Phosphatidylinositol 4-kinase beta (Pi4kb) in Mus musculus

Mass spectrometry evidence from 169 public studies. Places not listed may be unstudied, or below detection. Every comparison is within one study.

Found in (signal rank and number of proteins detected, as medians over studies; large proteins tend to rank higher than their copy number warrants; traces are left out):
- retina; no. 2500 of 7300 (3 studies, 2500 to 3900)
- B cells; no. 2400 of 6800 (2 studies, 1600 to 3300)
- spermatogonia; no. 2600 of 7300 (1 study)
- ML-1 cells; no. 2700 of 7000 (1 study)
- podocytes; no. 2800 of 7400 (1 study)
- MutuDC cells; no. 2700 of 6400 (1 study)
- embryo head; no. 3000 of 7400 (1 study)
- C2C12 cells; no. 3000 of 7200 (1 study)
- activated B cells; no. 3100 of 7800 (2 studies, 2800 to 3400)
- midbrain; no. 2500 of 5100 (1 study)
- BV-2 cells; no. 3100 of 7100 (2 studies, 3000 to 3200)
- immortalized macrophages; no. 2600 of 4900 (1 study)
- testis; no. 3500 of 8900 (2 studies, 2100 to 4900)
- spleen B cells; no. 2900 of 5900 (2 studies, 2800 to 2900)
- blood progenitor cells; no. 3400 of 8300 (1 study)
- mast cells; no. 3100 of 6600 (1 study)
- spermatocytes; no. 3300 of 7000 (1 study)
- lung; no. 3600 of 7900 (4 studies, 3400 to 5200)
- spinal cord; no. 3400 of 6900 (1 study)
- embryonic cerebral cortex; no. 3300 of 6200 (2 studies, 2900 to 3700)
- activated splenocytes; no. 3000 of 5000 (1 study)
- kidney; no. 3200 of 5700 (5 studies, 2800 to 4300)
- thalamus; no. 4000 of 8800 (1 study)
- NSC-34 cells; no. 3400 of 6300 (1 study)
- fibroblasts; no. 3900 of 7900 (1 study)
- Th2 cells; no. 3700 of 7200 (2 studies, 3100 to 4200)
- NIH-3T3 cells; no. 3300 of 5700 (1 study)
- IMG microglial cells; no. 4000 of 8100 (1 study)
- anterior presomitic mesoderm; no. 3800 of 7500 (1 study)
- pancreatic islets; no. 3800 of 7200 (4 studies, 2600 to 4000)
- somites; no. 3900 of 7500 (1 study)
- cortical neurons; no. 3900 of 7700 (2 studies, 3100 to 4700)
- brain; no. 3700 of 6800 (12 studies, middle half 3300 to 4400)
- heart; no. 3200 of 4900 (1 study)
- hippocampal neurons; no. 3900 of 7300 (2 studies)
- spinal cord stem cell cultures; no. 3200 of 4900 (1 study)
- striatum; no. 3800 of 7000 (2 studies, 2700 to 4900)
- RAW264.7 cells; no. 3600 of 6200 (1 study)
- natural killer cells; no. 3100 of 4600 (1 study)
- colon epithelial cells; no. 4100 of 7700 (1 study)
- activated CD4+ T cells; no. 3200 of 4800 (1 study)
- CD4+ T cells; no. 3900 of 7100 (3 studies, 3900 to 4300)
- N9 microglia; no. 3700 of 6300 (1 study)
- glomeruli; no. 4600 of 9700 (1 study)
- embryonic fibroblasts; no. 3900 of 6900 (8 studies, middle half 3600 to 4200)
- cortical astrocytes; no. 3800 of 6500 (1 study)
- embryonic stem cells; no. 3700 of 6100 (7 studies, 3100 to 4500)
- bEnd.3 cells; no. 3600 of 5600 (1 study)
- MH22a cells; no. 3900 of 6300 (1 study)
- lymph node T cells; no. 4100 of 7000 (1 study)
- visceral adipose tissue; no. 4600 of 8700 (1 study)
- hypothalamus; no. 3900 of 6300 (5 studies, 2100 to 4900)
- subcutaneous adipose tissue; no. 4600 of 8700 (1 study)
- preosteoclasts; no. 3700 of 5600 (1 study)
- cerebral cortex; no. 4100 of 6800 (5 studies, 3400 to 4600)
- MIN6 cells; no. 4500 of 8300 (1 study)
- pancreas; no. 4400 of 7900 (1 study)
- cultured microglia; no. 4200 of 7000 (1 study)
- epididymal white adipose tissue; no. 4100 of 6700 (2 studies, 3400 to 4900)
- immortalized bone marrow-derived macrophages; no. 3800 of 5700 (2 studies, 3500 to 4200)
- primary neurons; no. 4900 of 9200 (1 study)
- neuroblastoma tumor; no. 4700 of 8200 (2 studies, 3900 to 5400)
- liver; no. 4400 of 7200 (17 studies, middle half 3400 to 4700)
- CD8+ T cells; no. 4500 of 7700 (5 studies, 3900 to 4800)
- head; no. 3900 of 5800 (1 study)
- spinal cord macrophages; no. 4700 of 8400 (1 study)
- hippocampus; no. 4400 of 7100 (6 studies, 1800 to 5000)
- tenocytes; no. 4200 of 6200 (1 study)
- prefrontal cortex; no. 4200 of 6300 (2 studies, 4100 to 4300)
- posterior presomitic mesoderm; no. 4600 of 7400 (1 study)
- colon; no. 5100 of 8800 (3 studies, 4400 to 5100)
- brain endothelial cells; no. 4600 of 7200 (1 study)
- γδT17 cells; no. 4300 of 6100 (1 study)
- bone marrow-derived macrophages; no. 4300 of 6300 (5 studies, 3100 to 4600)
- bone marrow inflammatory monocytes; no. 4500 of 6700 (1 study)
- gonadal white adipocytes; no. 4900 of 7600 (1 study)
- brown adipose tissue; no. 5000 of 7900 (1 study)
- muscle stem cells; no. 4600 of 6900 (1 study)
- cortex; no. 4600 of 6700 (1 study)
- cytotoxic T cells; no. 4500 of 6600 (1 study)
- round spermatids; no. 4700 of 7000 (1 study)
- T cells; no. 4900 of 7400 (1 study)
- B16-F10 cells; no. 5000 of 7400 (1 study)
- microglia; no. 4900 of 7200 (4 studies, 4400 to 5500)
- dorsal root ganglion; no. 5500 of 8800 (2 studies)
- spleen; no. 5300 of 8300 (5 studies, 2800 to 5600)
- forebrain; no. 5200 of 7600 (1 study)
- thoracic aorta; no. 5300 of 7900 (1 study)
- thymus; no. 5400 of 8000 (1 study)

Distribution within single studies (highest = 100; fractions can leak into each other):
- BV-2 cells 100, cultured microglia 39, microglia 25
- fractions of neural stem cells: cytosol 100, whole 96, nucleus 26

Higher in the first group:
- EpCAM+ colonic epithelial cells sorted from distal colon of C57BL/6 mice; C. rodentium-attached vs non-attached cells, wild-type infection at 6 dpi: 1.6-fold (n=3)
- EpCAM+ colonic epithelial cells sorted from distal colon of C57BL/6 mice; C. rodentium-attached vs non-attached cells, CRM12 infection at 6 dpi: 1.3-fold (n=3)
- mouse macrophages in culture; Neisseria OMVs (50 µg/mL, 24 h) vs PBS: 2.2-fold (n=3)

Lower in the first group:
- mouse embryonic fibroblasts and early iPSC colonies during reprogramming with Yamanaka factors; CYLD-deficient vs wild-type, day 4 of reprogramming: 1.5-fold (n=3)
- mouse E14Tg2a embryonic stem cells; CHIR99021 only (PD0325901 withdrawn) for 3 days vs 2iL: quantified only in 2iL control (n=3)
- liver of mice; liver-specific Lonp1 knockout vs wild type: 1.6-fold (n=3)
- mouse RAW264.7 macrophage cell line; IFN-γ and LPS (24 h) vs untreated: 3.6-fold (n=3, technical repeats)

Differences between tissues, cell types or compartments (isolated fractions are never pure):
- mouse neural stem cells; nucleus vs whole cell input: 3.3-fold lower (n=4)
- mouse neural stem cells; nucleus vs cytosol: 3.8-fold lower (n=4)

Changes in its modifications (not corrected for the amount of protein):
- S277 phosphorylation (Q8BKC8): mouse NIH3T3 cell clones stably expressing human Erk1; day 3 vs day 1 after plating, wild-type Erk1: 1.9-fold higher (n=3)
- S277 phosphorylation (Q8BKC8): mouse NIH3T3 cell clones stably expressing human Erk1; BVD-523 vs no inhibitor, Erk1 R84S, day 3: 4.2-fold lower (n=3)
- S277 phosphorylation (Q8BKC8): mouse NMuMG mammary epithelial cells stably expressing the indicated construct; Fgfr2 lacking exon 18 overexpression vs GFP: 1.8-fold lower (n=4)
- S428 phosphorylation (Q8BKC8): mouse 3T3-L1 adipocytes differentiated in culture; dexamethasone vs untreated, both unstimulated: 1.7-fold lower (n=4)
- S428 phosphorylation (Q8BKC8): mouse Ba/F3 pro-B cells expressing JAK2; JAK2 V617F vs wild-type JAK2, both untreated: quantified only in V617F untreated (n=4)
- S428 phosphorylation (Q8BKC8): mouse Ba/F3 pro-B cells expressing JAK2; EPO vs untreated, wild-type JAK2: quantified only in WT EPO (n=4)
- S428 phosphorylation (Q8BKC8): brain (anterior left hemisphere) of mice; P301S (PS19) tauopathy model vs wild type: 1.7-fold higher (n=4)
- S428 phosphorylation (Q8BKC8): mouse embryonic stem cells (E14TG2a) differentiated towards epiblast-like cells; 72 h of epiblast-like cell induction vs untreated: 2.2-fold lower (n=4)
- S511 phosphorylation (Q8BKC8): mouse 3T3-L1 adipocytes differentiated in culture; insulin (100 nM, 10 min) vs no insulin, in control cells: 2.5-fold lower (n=6)
- S511 phosphorylation (Q8BKC8): mouse 3T3-L1 adipocytes differentiated in culture; insulin (100 nM, 10 min) vs no insulin, in MPQ-treated cells: 2.5-fold lower (n=4)
- S511 phosphorylation (Q8BKC8): mouse Ba/F3 pro-B cells expressing JAK2 V617F; MEK inhibitor vs DMSO: 1.9-fold lower (n=4)
- S511 phosphorylation (Q8BKC8): quiescent primary lung fibroblasts from mice, grown to confluence in culture; 450 mOsm/l medium vs 350 mOsm/l control, both at 37 °C: 1.5-fold higher (n=2)
- S511 phosphorylation (Q8BKC8): muscle bundles of mice; compound 258 (30 min) vs vehicle (30 min): 1.8-fold higher (n=5)
- S511 phosphorylation (Q8BKC8): mouse NIH3T3 cell clones stably expressing human Erk1; BVD-523 vs no inhibitor, Erk1 R84S, day 3: 2.2-fold lower (n=3)
- S511 phosphorylation (Q8BKC8): mouse NMuMG mammary epithelial cells stably expressing the indicated construct; Fgfr2 lacking exon 18 overexpression vs GFP: 1.5-fold lower (n=4)
- S511 phosphorylation (Q8BKC8): mouse NMuMG mammary epithelial cells stably expressing the indicated construct; Fgfr2 lacking exon 18 fused to Bicc1 vs full-length Fgfr2 fused to Bicc1: 1.5-fold lower (n=3)
- T517 phosphorylation (Q8BKC8): 3T3-L1 adipocytes differentiated in culture from fibroblasts; BCNU and auranofin (2 h) vs untreated, both stimulated with insulin: 1.9-fold higher (n=4)